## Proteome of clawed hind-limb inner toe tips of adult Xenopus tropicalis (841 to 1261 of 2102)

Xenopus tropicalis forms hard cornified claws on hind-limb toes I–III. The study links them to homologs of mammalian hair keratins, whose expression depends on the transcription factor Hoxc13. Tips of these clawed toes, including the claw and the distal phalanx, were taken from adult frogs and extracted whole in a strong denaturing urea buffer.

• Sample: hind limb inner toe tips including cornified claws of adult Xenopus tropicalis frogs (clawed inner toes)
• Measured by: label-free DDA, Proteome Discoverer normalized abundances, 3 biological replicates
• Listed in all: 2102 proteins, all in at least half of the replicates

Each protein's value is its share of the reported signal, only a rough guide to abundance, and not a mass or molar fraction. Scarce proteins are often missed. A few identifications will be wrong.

rank	gene	protein	share (ppm)	seen in
841	rpl35	60S ribosomal protein L35	62	3/3
842	tbca	Tubulin-specific chaperone A	62	3/3
843	vcan	Versican	61	3/3
844	f13a1	Coagulation factor XIII, A1 polypeptide	61	3/3
845	rpl27a	60S ribosomal protein L27a	61	3/3
846	ddb1	DNA damage-binding protein 1	61	3/3
847	psmd14	26S proteasome non-ATPase regulatory subunit 14	60	3/3
848	acadm	Medium-chain specific acyl-CoA dehydrogenase, mitochondrial	60	3/3
849	map2k1	Mitogen-activated protein kinase kinase 1	60	3/3
850	atp5pd	ATP synthase subunit d, mitochondrial	60	3/3
851	eif4a3.1	RNA helicase	60	3/3
852	coro7	Coronin	60	3/3
853	uggt1	UDP-glucose:glycoprotein glucosyltransferase 1 isoform X3	60	3/3
854	aimp1	Aminoacyl tRNA synthetase complex-interacting multifunctional protein 1	59	3/3
855	LOC100486968	apoptosis-associated speck-like protein containing a CARD	59	3/3
856	sephs1	selenide, water dikinase	59	3/3
857	aifm1	Apoptosis-inducing factor, mitochondria-associated 1	59	3/3
858	h2ax	Histone H2A	59	3/3
859	krt55	Keratin 13	59	3/3
860	psmd8	26S proteasome non-ATPase regulatory subunit 8	59	3/3
861	cavin2	Caveolae-associated protein 2	59	3/3
862	sfxn3	Sidoreflexin	59	3/3
863	lsm3	U6 snRNA-associated Sm-like protein LSm3	59	3/3
864	A0A803JPF2	Mitochondrial ribosomal protein L12	59	2/3
865	spcs3	Signal peptidase complex subunit 3	58	3/3
866	rpl32	Provisional ortholog of ribosomal protein L32	58	3/3
867	etfa	Electron transfer flavoprotein subunit alpha	58	3/3
868	psma2	Proteasome subunit alpha type	58	3/3
869	psmd3	Proteasome 26S subunit, non-ATPase 3	58	3/3
870	dars1	Aspartate--tRNA ligase, cytoplasmic	58	3/3
871	ahnak	neuroblast differentiation-associated protein AHNAK isoform X7	58	3/3
872	g3bp1	GTPase activating protein (SH3 domain) binding protein 1	58	3/3
873	ppp1cc	Serine/threonine-protein phosphatase PP1-gamma catalytic subunit	58	3/3
874	hars2	histidine--tRNA ligase	57	3/3
875	fkbp11	peptidylprolyl isomerase	57	3/3
876	rangap1	Ran GTPase-activating protein 1	57	3/3
877	fubp3	Far upstream element binding protein 3	57	3/3
878	gorasp1	Golgi reassembly-stacking protein 1	57	3/3
879	ahnak2	titin	57	3/3
880	adss1	Adenylosuccinate synthetase isozyme 1	57	3/3
881	col6a6	Collagen, type VI, alpha 6	57	3/3
882	tmed10	Transmembrane emp24-like-trafficking protein 10 (yeast)	56	3/3
883	glod4	Glyoxalase domain containing 4	56	3/3
884	edc4	Enhancer of mRNA-decapping protein 4	56	3/3
885	mpst	Sulfurtransferase	56	3/3
886	itgav	Integrin subunit alpha V	56	3/3
887	rab11b.1	RAB11B, member RAS oncogene family	56	3/3
888	LOC116406950	Uncharacterized protein LOC116406950	56	3/3
889	atp1a3	Sodium/potassium-transporting ATPase subunit alpha	56	3/3
890	psmd6	26S proteasome non-ATPase regulatory subunit 6	56	3/3
891	hcfc1	host cell factor 1 isoform X1	56	3/3
892	pld3	5'-3' exonuclease PLD3	55	3/3
893	atp5mg	ATP synthase subunit	55	3/3
894	hibadh	3-hydroxyisobutyrate dehydrogenase	55	3/3
895	oxsr1	non-specific serine/threonine protein kinase	55	3/3
896	cd63	Tetraspanin	55	3/3
897	etfdh	Electron transfer flavoprotein-ubiquinone oxidoreductase	55	3/3
898	pafah1b1	Lissencephaly-1 homolog	55	3/3
899	A0A803JX05	Heterogeneous nuclear ribonucleoprotein A0	55	3/3
900	palld	Palld protein	55	3/3
901	rps28p9	40S ribosomal protein S28	55	3/3
902	dnaja2	DnaJ heat shock protein family (Hsp40) member A2	55	3/3
903	cltb	Clathrin light chain	54	3/3
904	gan	Giant axonal neuropathy (Gigaxonin)	54	3/3
905	eif3h	Eukaryotic translation initiation factor 3 subunit H	54	3/3
906	lrp1	LDL receptor-related protein 1	54	3/3
907	ddx5	Probable ATP-dependent RNA helicase DDX5	53	3/3
908	ndufa10	NADH dehydrogenase [ubiquinone] 1 alpha subcomplex subunit 10, mitochondrial	53	3/3
909	napa	N-ethylmaleimide-sensitive factor attachment protein, alpha	53	3/3
910	eif4b	Eukaryotic translation initiation factor 4B	53	3/3
911	rab2a	RAB2A, member RAS oncogene family	53	3/3
912	pdia4	Protein disulfide-isomerase A4	53	3/3
913	pgm2	Phosphoglucomutase-2	53	3/3
914	cox5b.1	Cytochrome C oxidase subunit Vb, gene 1	53	3/3
915	cfl1	Cofilin-1	53	3/3
916	cfb	Complement factor B	53	3/3
917	XENTR_v90027448mg	Phosphoinositide phospholipase C	53	3/3
918	tollip	Toll-interacting protein	52	3/3
919	rpl35a	60S ribosomal protein L35a	52	3/3
920	eif3l	Eukaryotic translation initiation factor 3 subunit L	52	3/3
921	psme2	Proteasome activator subunit 2	52	3/3
922	capza1	F-actin-capping protein subunit alpha	52	3/3
923	lpp	LIM domain containing preferred translocation partner in lipoma	51	3/3
924	LOC100498068	Thioredoxin	51	3/3
925	acsl6	Crystallin lambda 1	51	3/3
926	glipr2	GLI pathogenesis-related 2	50	3/3
927	LOC779487	LOC779487 protein	50	3/3
928	serpinb1	Leukocyte elastase inhibitor	50	3/3
929	col14a1	collagen alpha-1(XIV) chain precursor	50	3/3
930	LOC116407719	xenoxin-1-like	50	3/3
931	ddt	D-dopachrome decarboxylase	50	3/3
932	pls1	LOC100170476 protein	50	3/3
933	ctsd	Cathepsin D	50	3/3
934	huwe1	HECT-type E3 ubiquitin transferase	49	3/3
935	XENTR_v90027135mg	M20_dimer domain-containing protein	49	3/3
936	krt23	Keratin 23	49	3/3
937	aldh1l2	10-formyltetrahydrofolate dehydrogenase	49	3/3
938	bcl2l13	bcl-2-like protein 13	49	3/3
939	krt78.3	Keratin 78, gene 4	49	3/3
940	A0A803JZX9	Protein NipSnap homolog 3A-like	49	3/3
941	cyfip1	Cytoplasmic FMR1-interacting protein	49	3/3
942	pacsin3	Protein kinase C and casein kinase substrate in neurons 3	49	3/3
943	sucla2	Succinate--CoA ligase	48	3/3
944	serpinf1	Serpin peptidase inhibitor, clade F (alpha-2 antiplasmin, pigment epithelium-derived factor), member 1	48	3/3
945	pafah1b2	platelet-activating factor acetylhydrolase IB subunit beta isoform X2	48	3/3
946	cmpk1	UMP-CMP kinase	48	3/3
947	mpdu1	Mannose-P-dolichol utilization defect 1 protein homolog	48	3/3
948	rtn3	Reticulon-3	48	3/3
949	skp1	S-phase kinase-associated protein 1	48	3/3
950	mrc2	Mannose receptor C type 2	48	3/3
951	atp2a3	Calcium-transporting ATPase	47	3/3
952	cdh3	Cadherin 3	47	3/3
953	tmem35b	Transmembrane protein 35B	47	3/3
954	csnk1a1	casein kinase I isoform X4	46	3/3
955	srsf3	serine/arginine-rich splicing factor 3 isoform X3	46	3/3
956	fbp1	fructose-bisphosphatase	46	3/3
957	eif1b	Eukaryotic Translation initiation factor 1B	46	3/3
958	septin9	Septin 9	46	3/3
959	LOC100496020	Scinderin	46	3/3
960	plg	Plasminogen	46	3/3
961	camk2d	calcium/calmodulin-dependent protein kinase	46	3/3
962	gnpda1	Glucosamine-6-phosphate isomerase	46	3/3
963	acp1	Low molecular weight phosphotyrosine protein phosphatase	45	3/3
964	phyhd1	LOC100135401 protein	45	3/3
965	lrrc59	Leucine-rich repeat-containing protein 59	45	3/3
966	atp6v1al	H(+)-transporting two-sector ATPase	45	3/3
967	glo1	Lactoylglutathione lyase	45	3/3
968	kera	Keratocan	45	3/3
969	fkbp2	peptidylprolyl isomerase	45	3/3
970	optn	Neurofilament medium polypeptide	45	3/3
971	XENTR_v90029495mg	von Willebrand factor A domain containing 5A	45	3/3
972	LOC101731543	Uncharacterized protein LOC101731543 isoform X1	44	3/3
973	gcsh	Glycine cleavage system H protein	44	3/3
974	ttn	titin isoform X3	44	3/3
975	rprd1b	regulation of nuclear pre-mRNA domain-containing protein 1B isoform X1	44	3/3
976	l3hypdh	trans-L-3-hydroxyproline dehydratase	44	3/3
977	col5a2	Collagen, type V, alpha 2	44	3/3
978	avil	Advillin	44	3/3
979	ctnnd1	Ctnnd1 protein	43	3/3
980	cldn4	Claudin	43	3/3
981	glrx3	Glutaredoxin-3	43	3/3
982	nomo3	NODAL modulator 3	43	3/3
983	exoc7	Exocyst complex component 7	43	3/3
984	srsf7	Serine/arginine-rich splicing factor 7	43	3/3
985	fbln5	Fibulin-5	43	3/3
986	ppp2r2a	Serine/threonine-protein phosphatase 2A 55 kDa regulatory subunit B	43	3/3
987	dctn1	Dynactin subunit 1	43	3/3
988	cops4	COP9 signalosome complex subunit 4	43	3/3
989	c4a	C4a protein	43	3/3
990	wdr26	WD repeat-containing protein 26	43	3/3
991	gnmt	Glycine N-methyltransferase	43	3/3
992	LOC100144965	LOC100144965 protein	43	3/3
993	LOC548400	cathepsin X	42	3/3
994	ndufv2	NADH dehydrogenase [ubiquinone] flavoprotein 2, mitochondrial	42	3/3
995	thbs3	Thrombospondin 3	42	3/3
996	hmgb3	High mobility group box 3	42	3/3
997	impdh2	Inosine-5'-monophosphate dehydrogenase	42	3/3
998	vars1	Valine--tRNA ligase	42	3/3
999	krt80	Keratin 80	42	3/3
1000	nudt9	Nudix hydrolase 9	42	3/3
1001	me3	Malic enzyme	41	3/3
1002	prkar1a	Protein kinase cAMP-dependent type I regulatory subunit alpha	41	3/3
1003	ubqln4	Ubiquilin 4	41	3/3
1004	cops7b	COP9 signalosome complex subunit 7b	41	3/3
1005	myl9	LOC100124811 protein	41	3/3
1006	rab14	Ras-related protein Rab-14	41	3/3
1007	rbbp7	Histone-binding protein RBBP7	41	3/3
1008	fbln1	Fibulin-1	41	3/3
1009	tln2	Talin 2	41	3/3
1010	hsdl2	Hydroxysteroid dehydrogenase-like protein 2	40	3/3
1011	mtpn	Myotrophin	40	3/3
1012	ppp2cb	Serine/threonine-protein phosphatase	40	3/3
1013	tom1	Target of myb1 (Chicken)	40	3/3
1014	snrpb	Small nuclear ribonucleoprotein-associated protein	39	3/3
1015	atp6v1e1	ATPase, H+ transporting, lysosomal 31kDa, V1 subunit E1	39	3/3
1016	pygm	Alpha-1,4 glucan phosphorylase	39	3/3
1017	pgm5	Phosphoglucomutase 5	39	3/3
1018	sf3a1	splicing factor 3A subunit 1 isoform X2	39	3/3
1019	mhc1-uaa	MHC class I antigen	39	3/3
1020	nars1	asparagine--tRNA ligase	39	3/3
1021	gmps	GMP synthase (glutamine-hydrolyzing)	39	3/3
1022	snx2	Sorting nexin-2	39	3/3
1023	auh	AU RNA-binding protein/enoyl-CoA hydratase	39	3/3
1024	tpd52l2	tumor protein D54 isoform X1	38	3/3
1025	ppp2r1b	Protein phosphatase 2 regulatory subunit A, beta	38	3/3
1026	bcat2	Branched-chain-amino-acid aminotransferase	38	3/3
1027	map4	Microtubule-associated protein	38	3/3
1028	a2m	A2m protein	38	3/3
1029	LOC101734536	cysteine-rich venom protein 1-like	37	3/3
1030	LOC100498635	Uncharacterized protein LOC100498635	37	3/3
1031	mtx2	Metaxin 2	37	3/3
1032	pepd	Peptidase D	37	3/3
1033	camk2g	calcium/calmodulin-dependent protein kinase	37	3/3
1034	thop1	Thimet oligopeptidase 1	37	3/3
1035	hadh	Hydroxyacyl-CoA dehydrogenase	37	3/3
1036	des.1	Desmin	36	2/3
1037	selenow2	selenoprotein W2	36	3/3
1038	pdcd4	Programmed cell death protein 4	36	3/3
1039	rnpep	Arginyl aminopeptidase (Aminopeptidase B)	36	3/3
1040	ninj2	Ninjurin-2	36	3/3
1041	ltbp4	Latent-transforming growth factor beta-binding protein 4	36	3/3
1042	suclg2	Succinate--CoA ligase	36	3/3
1043	ecm2	extracellular matrix protein 2	36	3/3
1044	A0A803K4F7	peptidylprolyl isomerase	36	3/3
1045	lmo7	LIM domain only protein 7 isoform X11	36	3/3
1046	sec31b	HMG box-containing protein 4	36	3/3
1047	pcsk6	Proprotein convertase subtilisin/kexin type 6	36	3/3
1048	bcap31	Endoplasmic reticulum transmembrane protein	35	3/3
1049	atp5f1d	ATP synthase F1 subunit delta	35	3/3
1050	hnrnpa1	Helix-destabilizing protein	35	3/3
1051	nop58	NOP58 ribonucleoprotein	35	3/3
1052	rab6a	RAB6A, member RAS oncogene family	35	3/3
1053	ube2v2	Ubiquitin conjugating enzyme E2 V2	35	3/3
1054	strn	Striatin	35	3/3
1055	LOC101730581	calpain-8	35	3/3
1056	usp10	Ubiquitin carboxyl-terminal hydrolase	35	3/3
1057	sec61b	Protein transport protein Sec61 subunit beta	35	3/3
1058	angpt4.2	ADP-ribosylation factor-like 10B	34	3/3
1059	snrnp200	U5 small nuclear ribonucleoprotein 200 kDa helicase	34	3/3
1060	LOC101732809	Cytochrome b-c1 complex subunit 7	34	3/3
1061	dkc1	Dyskeratosis congenita 1, dyskerin	34	3/3
1062	ganab	neutral alpha-glucosidase AB isoform X2	34	3/3
1063	glyr1	Cytokine-like nuclear factor N-PAC	34	3/3
1064	hnrnpd	AUF1	34	3/3
1065	tbp	Thioredoxin domain-containing protein 12	34	3/3
1066	sdhb	Succinate dehydrogenase [ubiquinone] iron-sulfur subunit, mitochondrial	34	3/3
1067	ddah2	dimethylargininase	34	3/3
1068	cybc1	Cytochrome b-245 chaperone 1 homolog	34	3/3
1069	omd	Osteomodulin	34	3/3
1070	ddah1	dimethylargininase	34	3/3
1071	lrg1	Leucine-rich alpha-2-glycoprotein 1	33	3/3
1072	flnc	filamin-C isoform X3	33	3/3
1073	serpina10	Serpin peptidase inhibitor, clade A (alpha-1 antiproteinase, antitrypsin), member 10	33	3/3
1074	hes4	Fatty acid synthase	33	3/3
1075	LOC100498522	Probable 2-ketogluconate reductase	33	3/3
1076	XENTR_v90026147mg	Alpha-2-macroglobulin-like	33	3/3
1077	ndufs2	NADH dehydrogenase [ubiquinone] iron-sulfur protein 2, mitochondrial	33	3/3
1078	myg1	MYG1 exonuclease	33	3/3
1079	ap2m1	AP-2 complex subunit mu	33	3/3
1080	hebp1	Heme-binding protein 1	33	3/3
1081	cnn1	Calponin	33	3/3
1082	epyc	Dermatan sulfate proteoglycan 3	33	3/3
1083	uba5	Ubiquitin-like modifier-activating enzyme 5	33	3/3
1084	hmgn1	High-mobility group nucleosome binding domain 1	33	3/3
1085	c1rl-prov	C1rl-prov protein	33	3/3
1086	abi3bp	target of Nesh-SH3 isoform X14	33	3/3
1087	nt5c2	Cytosolic purine 5'-nucleotidase	33	3/3
1088	LOC100498622	Sex hormone-binding globulin	33	3/3
1089	LOC100127856	Matrix metalloproteinase-18	32	3/3
1090	ppid	Peptidylprolyl isomerase D (cyclophilin D)	32	3/3
1091	capza2	F-actin-capping protein subunit alpha	32	3/3
1092	gdi1	Rab GDP dissociation inhibitor	32	3/3
1093	glod5	Glyoxalase domain-containing protein 5	32	3/3
1094	zbtb1	RNA helicase	32	3/3
1095	LOC101732829	Serotriflin	32	3/3
1096	A0A803K2M3	Cytochrome c domain-containing protein	32	3/3
1097	arhgap1	Arhgap1 protein	32	2/3
1098	u2af2	Splicing factor U2AF subunit	32	3/3
1099	tfrc	Transferrin receptor protein 1	32	3/3
1100	Psmd7	Psmd7 protein	32	3/3
1101	hsd17b12	Very-long-chain 3-oxoacyl-CoA reductase	32	3/3
1102	bpnt1	3'(2'), 5'-bisphosphate nucleotidase 1	32	3/3
1103	LOC100495238	Uncharacterized protein LOC100495238	32	3/3
1104	c1qbp	Complement component 1 Q subcomponent-binding protein, mitochondrial	32	3/3
1105	trim69.1	Tripartite motif-containing 69, gene 1	32	3/3
1106	ppp3ca	Serine/threonine-protein phosphatase	32	3/3
1107	pmp2	Fatty acid-binding protein, adipocyte	31	3/3
1108	h2az2	Histone H2A.V	31	3/3
1109	crk	V-crk avian sarcoma virus CT10 oncogene homolog	31	3/3
1110	lypla2	palmitoyl-protein hydrolase	31	3/3
1111	slc6a15	Transporter	31	3/3
1112	ube2l3	Ubiquitin conjugating enzyme E2 L3	31	3/3
1113	rps15	40S ribosomal protein S15	31	3/3
1114	LOC100485203	Vacuolar fusion protein MON1 homolog B	31	3/3
1115	scamp2	Secretory carrier-associated membrane protein	31	3/3
1116	prmt1	type I protein arginine methyltransferase	31	3/3
1117	col5a3	Collagen, type V, alpha 3	31	3/3
1118	rab29	Nuclear casein kinase and cyclin-dependent kinase substrate 1	31	3/3
1119	B4F730	KIF7 protein	31	3/3
1120	nebl	Nebulette	31	3/3
1121	gyg1	Glycogenin	31	3/3
1122	uqcrfs1	Cytochrome b-c1 complex subunit Rieske, mitochondrial	31	3/3
1123	sult1a1	Sulfotransferase	31	3/3
1124	aldh1a3	Aldehyde dehydrogenase 1 family member A3	30	3/3
1125	col4a6	Collagen, type IV, alpha 6	30	3/3
1126	usp14	Ubiquitin carboxyl-terminal hydrolase	30	3/3
1127	usp7	Ubiquitin carboxyl-terminal hydrolase 7	30	3/3
1128	psmd4	26S proteasome non-ATPase regulatory subunit 4	30	3/3
1129	LOC100488099	Alcohol dehydrogenase 1A (class I), alpha polypeptide	30	3/3
1130	rpl36a	ribosomal protein L36a	30	2/3
1131	ola1	Obg-like ATPase 1	30	3/3
1132	arpc5l	Actin-related protein 2/3 complex subunit 5	30	3/3
1133	serpina3k	Serine (or cysteine) proteinase inhibitor, clade A, member 3K	30	3/3
1134	mpo	Myeloperoxidase	30	3/3
1135	pebp1.2	Phosphatidylethanolamine-binding protein 1, gene 2	30	3/3
1136	pgls	6-phosphogluconolactonase	30	3/3
1137	pccb	Propionyl-CoA carboxylase subunit beta	30	3/3
1138	fah	Fumarylacetoacetase	30	3/3
1139	oxct1	Succinyl-CoA:3-ketoacid-coenzyme A transferase	30	3/3
1140	ide	Insulin degrading enzyme	30	3/3
1141	sypl1	Synaptophysin-like 1	30	3/3
1142	ilf2	Interleukin enhancer-binding factor 2 homolog	29	3/3
1143	ipo7	Importin-7	29	3/3
1144	A0A803J2L5	Protein disulfide-isomerase A5	29	3/3
1145	papss1	bifunctional 3'-phosphoadenosine 5'-phosphosulfate synthase 1 isoform X1	29	3/3
1146	prkaca	cAMP-dependent protein kinase	29	3/3
1147	cse1l	Exportin-2	29	3/3
1148	glg1	Golgi apparatus protein 1	29	3/3
1149	LOC100125139	LOC100125139 protein	29	3/3
1150	eps8l2	EPS8-like 2	29	3/3
1151	ndufs3	NADH dehydrogenase [ubiquinone] iron-sulfur protein 3, mitochondrial	29	3/3
1152	htatip2	HIV-1 Tat interactive protein 2	29	3/3
1153	usp9x	ubiquitinyl hydrolase 1	29	3/3
1154	cald1	Caldesmon 1	29	3/3
1155	XENTR_v90028713mg	Collagen alpha-3(IX) chain	28	3/3
1156	tnn	Tenascin-N	28	3/3
1157	srsf5	Serine/arginine-rich splicing factor 5	28	3/3
1158	plcd3	Phosphoinositide phospholipase C	28	3/3
1159	rac1	Rac family small GTPase 1	28	3/3
1160	lamb3	Laminin subunit beta 3	28	3/3
1161	plec	plectin isoform X9	28	3/3
1162	pcmt1	Protein-L-isoaspartate O-methyltransferase	28	3/3
1163	ndufa9	NADH:ubiquinone oxidoreductase subunit A9	28	3/3
1164	esrp1	Epithelial splicing regulatory protein 1	28	3/3
1165	umps	Uridine 5'-monophosphate synthase	28	3/3
1166	adra1d	Procollagen C-endopeptidase enhancer	28	3/3
1167	pzp	Pzp protein	28	3/3
1168	calu	Calumenin	27	3/3
1169	serpinb6	Serpin family B member 6	27	3/3
1170	dbi	Diazepam binding inhibitor (Dbi)	27	3/3
1171	znf608	U6 snRNA-associated Sm-like protein LSm8	27	3/3
1172	LOC100496372	Uncharacterized LOC100496372	27	3/3
1173	acadl	Long-chain specific acyl-CoA dehydrogenase, mitochondrial	27	3/3
1174	abcf1	ATP-binding cassette sub-family F member 1	27	3/3
1175	ppm1a	Protein phosphatase, Mg2+/Mn2+-dependent 1A	27	3/3
1176	adam10	Disintegrin and metalloproteinase domain-containing protein 10	27	3/3
1177	marveld1	Dihydropyrimidinase	27	3/3
1178	LOC116409670	fibulin-1-like	27	3/3
1179	gby	cytoglobin	27	3/3
1180	dync1li2	Dynein light intermediate chain	27	3/3
1181	srp72	Signal recognition particle subunit SRP72	27	3/3
1182	lrba	lipopolysaccharide-responsive and beige-like anchor protein	27	3/3
1183	dynlrb1	Dynein light chain roadblock	27	3/3
1184	pfn2	Profilin	27	3/3
1185	tmx1	Novel protein containing thioredoxin domain	27	3/3
1186	cast	Calpastatin	27	3/3
1187	cd151	CD151 molecule (Raph blood group)	26	3/3
1188	micos13	MICOS complex subunit MIC13	26	3/3
1189	amy2b	Alpha-amylase	26	3/3
1190	mmp9.1	Matrix metalloproteinase-9	26	3/3
1191	tra2a	Transformer 2 alpha homolog	26	3/3
1192	ugp2	UTP--glucose-1-phosphate uridylyltransferase	26	3/3
1193	xpo1	Exportin 1	26	3/3
1194	chadl	Chondroadherin like	26	3/3
1195	epb41l2	band 4.1-like protein 2 isoform X5	26	3/3
1196	itgb3	Integrin beta	25	3/3
1197	podn	Podocan	25	3/3
1198	mfap2	Microfibril associated protein 2	25	3/3
1199	tpp2	Tripeptidyl-peptidase 2	25	3/3
1200	bckdhb	Branched chain keto acid dehydrogenase E1, beta polypeptide	25	3/3
1201	acta1	Actin, alpha 1, skeletal muscle	25	3/3
1202	parva	Parvin alpha	25	3/3
1203	impdh1	Inosine-5'-monophosphate dehydrogenase	25	3/3
1204	ap1b1	AP complex subunit beta	25	3/3
1205	arhgdib	Rho GDP dissociation inhibitor (GDI) beta	25	3/3
1206	pam	peptidyl-glycine alpha-amidating monooxygenase isoform 1 precursor	25	3/3
1207	srm	Spermidine synthase	25	3/3
1208	pdlim5	PDZ and LIM domain 5	25	3/3
1209	cbr1.1	carbonyl reductase (NADPH)	25	3/3
1210	atp6v1c2	V-type proton ATPase subunit C	25	3/3
1211	znf326	DBIRD complex subunit ZNF326 isoform X1	25	3/3
1212	blvrb	Biliverdin reductase B	25	3/3
1213	nt5e	5'-nucleotidase	25	3/3
1214	cad	CAD protein	25	3/3
1215	hk1	hexokinase	25	3/3
1216	gmpr2	GMP reductase	25	3/3
1217	pxn	Paxillin	25	3/3
1218	uchl5	Ubiquitin carboxyl-terminal hydrolase	25	3/3
1219	gapvd1	GTPase-activating protein and VPS9 domain-containing protein 1 isoform X1	25	3/3
1220	pgm1	Phosphoglucomutase-1	25	3/3
1221	A0A803J454	Perlwapin-like	25	3/3
1222	mat2a	S-adenosylmethionine synthase	25	2/3
1223	farsa	phenylalanine--tRNA ligase	25	3/3
1224	nptn	Neuroplastin	25	3/3
1225	ap1m2	AP-1 complex subunit mu-2	24	3/3
1226	myh13	Myosin, heavy chain 13, skeletal muscle	24	3/3
1227	LOC101735110	neuroblast differentiation-associated protein AHNAK	24	3/3
1228	vti1b	Vesicle transport through interaction with t-SNAREs 1B	24	3/3
1229	kng1	Kininogen 1	24	3/3
1230	phospho1	Phosphatase, orphan 1	24	3/3
1231	ssb	Sjogren syndrome antigen B	24	3/3
1232	ppm1g	Protein phosphatase, Mg2+/Mn2+-dependent 1G	24	3/3
1233	A0A803JYB8	Minor histocompatibility antigen H13	24	3/3
1234	acad9	Acyl-CoA dehydrogenase family member 9	24	3/3
1235	magoh	protein mago nashi homolog	24	3/3
1236	cstf2	Cleavage stimulation factor, 3' pre-RNA, subunit 2	24	3/3
1237	rab3d	Ras-related protein Rab-3	24	3/3
1238	gphn	gephyrin isoform X14	24	3/3
1239	mapk8	Stress-activated protein kinase JNK	24	3/3
1240	eftud2	116 kDa U5 small nuclear ribonucleoprotein component	24	3/3
1241	eif3j	Eukaryotic translation initiation factor 3 subunit J	24	3/3
1242	lsm7	LSM7 homolog, U6 small nuclear RNA and mRNA degradation associated	23	3/3
1243	nudt2	Bis(5'-nucleosyl)-tetraphosphatase [asymmetrical]	23	3/3
1244	hspe1	10 kDa heat shock protein, mitochondrial	23	2/3
1245	ctsl	Cathepsin L	23	3/3
1246	nefh	Neurofilament medium polypeptide	23	3/3
1247	phex	Phosphate regulating endopeptidase homolog X-linked	23	3/3
1248	olfml3	Olfactomedin-like protein 3	23	3/3
1249	crabp2	Cellular retinoic acid-binding protein 2	23	3/3
1250	acot9	Acyl-CoA thioesterase 9	23	3/3
1251	atp5me	ATP synthase subunit e, mitochondrial	23	3/3
1252	psmb5	Proteasome subunit beta	23	3/3
1253	rnf112	Ring finger protein 112	23	3/3
1254	utrn	Utrophin	23	3/3
1255	nnt	proton-translocating NAD(P)(+) transhydrogenase	23	3/3
1256	pip5k1b	Phosphatidylinositol-4-phosphate 5-kinase, type I, beta	23	3/3
1257	cpq	Carboxypeptidase Q	23	3/3
1258	MGC89163	Clusterin	23	3/3
1259	pfdn2	LOC100145615 protein	23	3/3
1260	tcn2	Tcn2 protein	23	3/3
1261	stt3a	dolichyl-diphosphooligosaccharide--protein glycotransferase	23	3/3